# Homo sapiens PARP15 – Protein mono-ADP-ribosyltransferase PARP15

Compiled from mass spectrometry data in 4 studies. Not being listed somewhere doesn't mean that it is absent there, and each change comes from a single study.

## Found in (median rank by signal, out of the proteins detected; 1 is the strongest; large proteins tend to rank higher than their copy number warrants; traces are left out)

  HMy2.C1R cells — rank 3500 of 7700 (1 study)
  iPSC-derived cardiomyocytes — rank 4000 of 6000 (1 study)
  SEM cells — rank 5200 of 8100 (1 study)

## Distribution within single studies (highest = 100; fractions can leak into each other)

  697 cells 100, COG-LL-355h cells 71, Kasumi-10 cells 65, MHH-CALL-4 cells 59, down to P12-ICHIKAWA cells 17